Title: Proteins of the rat nucleus accumbens in vehicle-treated males after cocaine self-administration (rows 1–249 of 7240)

Male Sprague Dawley rats self-administered cocaine for 17 days and were then kept in forced abstinence for 14 days with daily intraperitoneal vehicle injections. They served as controls for animals treated with RVX-208, a domain-selective inhibitor of BET bromodomain proteins that read acetylated histones. The nucleus accumbens, central to reward and relapse-like drug seeking, was punched out 48 hours after a final cocaine-seeking test under extinction conditions.

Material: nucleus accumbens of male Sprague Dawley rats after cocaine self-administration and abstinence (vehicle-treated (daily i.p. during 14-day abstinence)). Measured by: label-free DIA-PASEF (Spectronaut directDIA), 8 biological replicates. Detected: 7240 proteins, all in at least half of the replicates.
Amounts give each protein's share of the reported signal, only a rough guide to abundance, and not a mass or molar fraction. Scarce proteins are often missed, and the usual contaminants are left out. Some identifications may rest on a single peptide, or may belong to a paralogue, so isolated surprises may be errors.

rank	gene name	protein name	share (%)	seen in
1	Plp1	Myelin proteolipid protein	3.2	8/8
2	Mbp	Myelin basic protein	2.7	8/8
3	Actb	Actin, cytoplasmic 1	2.3	8/8
4	Actg1	Actin, cytoplasmic 2	1	8/8
5	Ywhag	14-3-3 protein gamma	0.87	8/8
6	Pkm	Pyruvate kinase PKM	0.78	8/8
7	Aldoa	Fructose-bisphosphate aldolase A	0.67	8/8
8	Atp1a3	Sodium/potassium-transporting ATPase subunit alpha-3	0.65	8/8
9	Slc25a5	ADP/ATP translocase 2	0.65	8/8
10	Atp1a2	Sodium/potassium-transporting ATPase subunit alpha-2	0.63	8/8
11	Tubb2b	Tubulin beta-2B chain	0.57	8/8
12	Atp5f1b	ATP synthase F(1) complex catalytic subunit beta, mitochondrial	0.55	8/8
13	H2aj	Histone H2A.J	0.53	8/8
14	Atp5f1a	ATP synthase F(1) complex subunit alpha, mitochondrial	0.5	8/8
15	H4c2	Histone H4	0.49	8/8
16	Gnb1	Guanine nucleotide-binding protein G(I)/G(S)/G(T) subunit beta-1	0.48	8/8
17	Hbb	Hemoglobin subunit beta-1	0.43	8/8
18	Camk2a	Calcium/calmodulin-dependent protein kinase type II subunit alpha	0.41	8/8
19	Tuba1a	Tubulin alpha-1A chain	0.41	8/8
20	Hba1	Hemoglobin subunit alpha-1/2	0.41	8/8
21	Ckb	Creatine kinase B-type	0.41	8/8
22	Ywhaz	14-3-3 protein zeta/delta	0.38	8/8
23	Cnp	2',3'-cyclic-nucleotide 3'-phosphodiesterase	0.34	8/8
24	Eef1a1	Elongation factor 1-alpha 1	0.33	8/8
25	Ldhb	L-lactate dehydrogenase B chain	0.33	8/8
26	Mdh1	Malate dehydrogenase, cytoplasmic	0.32	8/8
27	Ldha	L-lactate dehydrogenase A chain	0.32	8/8
28	Gapdh	Glyceraldehyde-3-phosphate dehydrogenase	0.31	8/8
29	Mdh2	Malate dehydrogenase, mitochondrial	0.3	8/8
30	Ina	Alpha-internexin	0.29	8/8
31	Dpysl2	Dihydropyrimidinase-related protein 2	0.29	8/8
32	Vdac1	Non-selective voltage-gated ion channel VDAC1	0.28	8/8
33	Calm1/Calm2/Calm3	Calmodulin-1	0.28	8/8
34	Ywhae	14-3-3 protein epsilon	0.28	8/8
35	Tpi1	Triosephosphate isomerase	0.27	8/8
36	Rps27a	Ubiquitin-ribosomal protein eS31 fusion protein	0.27	8/8
37	Uchl1	Ubiquitin carboxyl-terminal hydrolase isozyme L1	0.26	8/8
38	Cs	Citrate synthase	0.26	8/8
39	Slc25a4	ADP/ATP translocase	0.26	8/8
40	Syn2	Synapsin II	0.26	8/8
41	Pebp1	Phosphatidylethanolamine-binding protein 1	0.24	8/8
42	Hspa8	Heat shock cognate 71 kDa protein	0.24	8/8
43	Hsp90ab1	Heat shock protein HSP 90-beta	0.23	8/8
44	Nsf	Vesicle-fusing ATPase	0.23	8/8
45	Ywhab	14-3-3 protein beta/alpha	0.22	8/8
46	ENSRNOG00000068034	Histone H2B type 1	0.22	8/8
47	Gnao1	Guanine nucleotide-binding protein G(o) subunit alpha	0.21	8/8
48	Basp1	Brain abundant, membrane attached signal protein 1	0.21	8/8
49	Eno1	Alpha-enolase	0.21	8/8
50	Snca	Alpha-synuclein	0.21	8/8
51	Cfl1	Cofilin-1	0.2	8/8
52	Gsg1	Germ cell associated 1	0.2	8/8
53	Fam168a	Family with sequence similarity 168, member A	0.19	8/8
54	Stxbp1	Syntaxin-binding protein 1	0.19	8/8
55	Got2	Aspartate aminotransferase, mitochondrial	0.19	8/8
56	Tuba4a	Tubulin alpha-4A chain	0.18	8/8
57	H3-3b	Histone H3.3	0.18	8/8
58	Nup85	Nuclear pore complex protein Nup85	0.18	8/8
59	Ppia	Peptidyl-prolyl cis-trans isomerase A	0.18	8/8
60	Idh3a	Isocitrate dehydrogenase [NAD] subunit alpha, mitochondrial	0.18	8/8
61	Ndufa4	Ndufa4 protein	0.17	8/8
62	Got1	Aspartate aminotransferase, cytoplasmic	0.17	8/8
63	Atp5f1d	ATP synthase F(1) complex subunit delta, mitochondrial	0.17	8/8
64	Hspe1	10 kDa heat shock protein, mitochondrial	0.17	8/8
65	Thy1	Thy-1 membrane glycoprotein	0.17	8/8
66	Syn1	Synapsin-1	0.17	8/8
67	Cox6b1	Cytochrome c oxidase subunit	0.17	8/8
68	Tubb5	Tubulin beta-5 chain	0.16	8/8
69	Cox4i1	Cytochrome c oxidase subunit 4 isoform 1, mitochondrial	0.16	8/8
70	Adap1	ArfGAP with dual PH domains 1	0.16	8/8
71	Slc1a2	Excitatory amino acid transporter 2	0.16	8/8
72	Hspd1	60 kDa heat shock protein, mitochondrial	0.16	8/8
73	Tubb2a	Tubulin beta-2A chain	0.16	8/8
74	Tmpo	Thymopoietin	0.16	8/8
75	Vdac2	Non-selective voltage-gated ion channel VDAC2	0.15	8/8
76	Pgk1	Phosphoglycerate kinase 1	0.15	8/8
77	Glul	Glutamine synthetase	0.15	8/8
78	Prdx2	Peroxiredoxin-2	0.15	8/8
79	Glud1	Glutamate dehydrogenase 1, mitochondrial	0.15	8/8
80	Mif	Macrophage migration inhibitory factor	0.15	8/8
81	Marcks	Myristoylated alanine-rich C-kinase substrate	0.15	8/8
82	Stx1b	Syntaxin-1B	0.14	8/8
83	Eno2	Gamma-enolase	0.14	8/8
84	Syt1	Synaptotagmin-1	0.14	8/8
85	Ckmt1	Creatine kinase U-type, mitochondrial	0.14	8/8
86	Tubb4b	Tubulin beta-4B chain	0.14	8/8
87	Atp1b1	Sodium/potassium-transporting ATPase subunit beta-1	0.13	8/8
88	Gdi2	Rab GDP dissociation inhibitor beta	0.13	8/8
89	Ckmt1	Creatine kinase U-type, mitochondrial	0.13	8/8
90	Gdi1	Rab GDP dissociation inhibitor alpha	0.13	8/8
91	Tmprss13	Transmembrane serine protease 13	0.13	8/8
92	Gap43	Neuromodulin	0.13	8/8
93	Sod1	Superoxide dismutase [Cu-Zn]	0.12	8/8
94	Hk1	Hexokinase-1	0.12	8/8
95	Mog	Myelin-oligodendrocyte glycoprotein	0.12	8/8
96	Hpca	Neuron-specific calcium-binding protein hippocalcin	0.12	8/8
97	Tubb3	Tubulin beta-3 chain	0.12	8/8
98	Snap91	Synaptosome associated protein 91	0.12	8/8
99	H1-4	Histone H1.4	0.12	8/8
100	Coro7	Coronin-7	0.12	8/8
101	Cstf2	Cleavage stimulation factor subunit 2	0.12	8/8
102	Tubb4a	Tubulin beta chain	0.12	8/8
103	Crmp1	Dihydropyrimidinase-related protein 1	0.11	8/8
104	Atp6v1a	H(+)-transporting two-sector ATPase	0.11	8/8
105	Tubb6	Tubulin beta chain	0.11	8/8
106	Eef1a2	Elongation factor 1-alpha 2	0.11	8/8
107	Ap2m1	AP-2 complex subunit mu	0.11	8/8
108	Park7	Parkinson disease protein 7 homolog	0.11	8/8
109	ENSRNOG00000065234	glyceraldehyde-3-phosphate dehydrogenase (phosphorylating)	0.11	8/8
110	Atp5f1c	ATP synthase F(1) complex subunit gamma, mitochondrial	0.11	8/8
111	Prdx5	Peroxiredoxin-5, mitochondrial	0.11	8/8
112	Cldn11	Claudin	0.11	8/8
113	Uqcrc2	Cytochrome b-c1 complex subunit 2, mitochondrial	0.11	8/8
114	Mt-co2	Cytochrome c oxidase subunit 2	0.11	8/8
115	Arf1	ADP-ribosylation factor 1	0.1	8/8
116	Ppp3ca	Protein phosphatase 3 catalytic subunit alpha	0.1	8/8
117	Cltc	Clathrin heavy chain	0.1	8/8
118	Ppp2r1a	Protein phosphatase 2 scaffold subunit A alpha	0.1	8/8
119	Aldoc	Fructose-bisphosphate aldolase C	0.1	8/8
120	Gstm1	Glutathione S-transferase Mu 1	0.1	8/8
121	Fubp1	Far upstream element-binding protein 1	0.1	8/8
122	Sod2	Superoxide dismutase [Mn], mitochondrial	0.1	8/8
123	Pfkp	ATP-dependent 6-phosphofructokinase, platelet type	0.099	8/8
124	Aco2	Aconitate hydratase, mitochondrial	0.099	8/8
125	Pdhb	Pyruvate dehydrogenase E1 component subunit beta, mitochondrial	0.098	8/8
126	Slc5a7	High affinity choline transporter 1	0.098	8/8
127	Ap1ar	Adaptor-related protein complex 1 associated regulatory protein	0.097	6/8
128	Camk2b	calcium/calmodulin-dependent protein kinase	0.096	8/8
129	Slc4a5	Electrogenic sodium bicarbonate cotransporter 4	0.096	8/8
130	Ywhah	14-3-3 protein eta	0.095	8/8
131	Ppp2r1b	Serine/threonine-protein phosphatase 2A 65 kDa regulatory subunit A beta isoform	0.094	8/8
132	Sv2a	Synaptic vesicle glycoprotein 2A	0.094	8/8
133	Uqcrfs1	Cytochrome b-c1 complex subunit Rieske, mitochondrial	0.094	8/8
134	Cyc1	Cytochrome c-1	0.094	8/8
135	Purg	Purine-rich element binding protein G	0.092	8/8
136	Idh3g	Isocitrate dehydrogenase [NAD] subunit gamma 1, mitochondrial	0.091	8/8
137	Pgam1	Phosphoglycerate mutase 1	0.091	8/8
138	Acta2	Actin, aortic smooth muscle	0.091	8/8
139	Ca2	Carbonic anhydrase 2	0.09	8/8
140	Abat	4-aminobutyrate aminotransferase, mitochondrial	0.09	8/8
141	Ywhaq	14-3-3 protein theta	0.089	8/8
142	Atp5pd	ATP synthase peripheral stalk subunit d, mitochondrial	0.088	8/8
143	Slc1a3	Excitatory amino acid transporter 1	0.087	8/8
144	Ap2b1	AP-2 complex subunit beta	0.087	8/8
145	Cox6c2	Cytochrome c oxidase subunit 6C-2	0.087	8/8
146	Atp6v1b2	V-type proton ATPase subunit B, brain isoform	0.086	8/8
147	Tubb1	Tubulin beta chain	0.086	8/8
148	Nefl	Neurofilament light polypeptide	0.086	8/8
149	Nat10	RNA cytidine acetyltransferase	0.086	8/8
150	Rpl23a	Large ribosomal subunit protein uL23	0.085	8/8
151	Mapt	Microtubule-associated protein	0.085	8/8
152	Rnpep	Aminopeptidase B	0.085	8/8
153	Cd47	Leukocyte surface antigen CD47	0.084	8/8
154	Alb	Albumin	0.084	8/8
155	Nefm	Neurofilament medium polypeptide	0.084	8/8
156	S100b	Protein S100-B	0.083	8/8
157	Tppp	Tubulin polymerization-promoting protein	0.083	8/8
158	Atp5pb	ATP synthase peripheral stalk subunit b, mitochondrial	0.083	8/8
159	Atp5po	ATP synthase peripheral stalk subunit OSCP, mitochondrial	0.083	8/8
160	Slc22a1	Solute carrier family 22 member 1	0.083	8/8
161	Snap25	Synaptosomal-associated protein 25	0.083	8/8
162	Slc25a12	Electrogenic aspartate/glutamate antiporter SLC25A12, mitochondrial	0.081	8/8
163	Atp5f1e	ATP synthase F(1) complex subunit epsilon, mitochondrial	0.081	8/8
164	Rac1	Ras-related C3 botulinum toxin substrate 1	0.081	8/8
165	Nme2	Nucleoside diphosphate kinase B	0.08	8/8
166	Rab3c	Ras-related protein Rab-3C	0.08	8/8
167	Wdr1	WD repeat-containing protein 1	0.08	8/8
168	Ap2a2	AP-2 complex subunit alpha-2	0.079	8/8
169	Sptan1	Spectrin alpha chain, non-erythrocytic 1	0.079	8/8
170	Gnai2	Guanine nucleotide-binding protein G(i) subunit alpha-2	0.079	8/8
171	Stx1a	Syntaxin-1A	0.078	8/8
172	Rnf114	E3 ubiquitin-protein ligase RNF114	0.078	8/8
173	Atp6v0d1	V-type proton ATPase subunit	0.078	8/8
174	Vamp2	Vesicle-associated membrane protein 2	0.077	8/8
175	Map1a	Microtubule-associated protein 1A	0.077	8/8
176	Dnm1	Dynamin-1	0.077	8/8
177	Pdha1	Pyruvate dehydrogenase E1 component subunit alpha	0.075	8/8
178	C1qbp	Complement component 1 Q subcomponent-binding protein, mitochondrial	0.075	8/8
179	Gpm6a	Neuronal membrane glycoprotein M6-a	0.075	8/8
180	Cltb	Clathrin light chain B	0.074	8/8
181	Septin7	Septin	0.074	8/8
182	Hnrnpa2b1	Heterogeneous nuclear ribonucleoproteins A2/B1	0.073	8/8
183	Cck	Cholecystokinin	0.073	8/8
184	Ncam1	Neural cell adhesion molecule 1	0.072	8/8
185	Slc25a11	Mitochondrial 2-oxoglutarate/malate carrier protein	0.072	8/8
186	Bcan	Brevican core protein	0.072	8/8
187	Ppp1r1b	Protein phosphatase 1 regulatory subunit 1B	0.071	8/8
188	Gfap	Glial fibrillary acidic protein	0.071	8/8
189	Syne1	Spectrin repeat containing nuclear envelope protein 1	0.071	8/8
190	Rtn1	Reticulon-1	0.07	8/8
191	Prkcb	Protein kinase C	0.069	8/8
192	Fkbp1a	Peptidyl-prolyl cis-trans isomerase FKBP1A	0.069	8/8
193	Vcp	Transitional endoplasmic reticulum ATPase	0.068	8/8
194	Rims1	Regulating synaptic membrane exocytosis 1	0.068	8/8
195	Map2	Microtubule-associated protein	0.068	8/8
196	Septin5	Septin	0.068	8/8
197	Ppp3cb	Serine/threonine-protein phosphatase 2B catalytic subunit beta isoform	0.068	8/8
198	Cntn1	Contactin-1	0.068	8/8
199	Atp6v1e1	V-type proton ATPase subunit E 1	0.068	8/8
200	Prkar2b	cAMP-dependent protein kinase type II-beta regulatory subunit	0.067	8/8
201	Sncb	Beta-synuclein	0.066	8/8
202	Mgst3	Microsomal glutathione S-transferase 3	0.066	8/8
203	Sptb	Spectrin beta chain	0.066	8/8
204	Coro1a	Coronin-1A	0.065	8/8
205	Prdx6	Peroxiredoxin-6	0.065	8/8
206	Hsp90aa1	Heat shock protein HSP 90-alpha	0.065	8/8
207	Ppfia1	PTPRF interacting protein alpha 1	0.064	8/8
208	Rab3d	GTP-binding protein Rab-3D	0.064	8/8
209	Hnrnpa3	Heterogeneous nuclear ribonucleoprotein A3	0.064	8/8
210	Ran	GTP-binding nuclear protein Ran	0.063	8/8
211	Atp5me	ATP synthase F(0) complex subunit e, mitochondrial	0.063	8/8
212	Pacsin1	Protein kinase C and casein kinase substrate in neurons protein 1	0.063	8/8
213	Folh1	Glutamate carboxypeptidase 2	0.063	8/8
214	Gpi	Glucose-6-phosphate isomerase	0.063	8/8
215	Hnrnpdl	Heterogeneous nuclear ribonucleoprotein D-like	0.063	8/8
216	Bin1	Myc box-dependent-interacting protein 1	0.062	8/8
217	Amph	Amphiphysin	0.062	8/8
218	Nutm1	NUT midline carcinoma, family member 1	0.062	8/8
219	Tagln3	Transgelin-3	0.062	8/8
220	Clta	Clathrin light chain	0.061	8/8
221	Cnrip1	CB1 cannabinoid receptor-interacting protein 1	0.061	8/8
222	Ndufb10	NADH dehydrogenase [ubiquinone] 1 beta subcomplex subunit 10	0.06	8/8
223	Cap1	Adenylyl cyclase-associated protein 1	0.06	8/8
224	Ndufv1	NADH dehydrogenase [ubiquinone] flavoprotein 1, mitochondrial	0.06	8/8
225	Igsf8	Immunoglobulin superfamily, member 8	0.06	8/8
226	Sucla2	Succinate--CoA ligase	0.06	8/8
227	Sh3gl2	Endophilin-A1	0.06	8/8
228	Crym	Ketimine reductase mu-crystallin	0.059	8/8
229	Sptbn1	Spectrin beta chain	0.059	8/8
230	Hspa12a	Heat shock protein family A (Hsp70) member 12A	0.059	8/8
231	Uba1	Ubiquitin-like modifier-activating enzyme 1	0.059	8/8
232	Arhgdia	Rho GDP-dissociation inhibitor 1	0.058	8/8
233	Pafah1b2	Platelet-activating factor acetylhydrolase IB subunit alpha2	0.058	8/8
234	Glo1	Lactoylglutathione lyase	0.058	8/8
235	Stmn1	Stathmin	0.057	8/8
236	Ppp3r1	Calcineurin subunit B type 1	0.057	8/8
237	Lrpprc	Leucine-rich PPR motif-containing protein, mitochondrial	0.057	8/8
238	Pdia3	Protein disulfide-isomerase A3	0.057	8/8
239	Ncdn	Neurochondrin	0.057	8/8
240	Otub1	Ubiquitin thioesterase OTUB1	0.057	8/8
241	Atp6v0a1	V-type proton ATPase 116 kDa subunit a 1	0.056	8/8
242	Pmpcb	Mitochondrial-processing peptidase subunit beta	0.056	8/8
243	Cycs	Cytochrome c, somatic	0.055	8/8
244	Cdc42	Cell division control protein 42 homolog	0.055	8/8
245	Fam162a	Protein FAM162A	0.055	8/8
246	Rab10	Ras-related protein Rab-10	0.055	8/8
247	Bsn	Protein bassoon	0.055	8/8
248	Lgi3	Leucine-rich repeat LGI family, member 3	0.054	8/8
249	Atp2b2	Plasma membrane calcium-transporting ATPase 2	0.054	8/8

The most abundant proteins are the myelin components PLP1 and MBP, a sign that the punches include myelinated fibre tracts near the accumbens, with actins, 14-3-3 proteins, glycolytic enzymes and neuronal proteins such as CaMKII alpha, synapsin II and alpha-internexin close behind. Haemoglobin alpha and beta rank near the top and reflect blood retained in the tissue.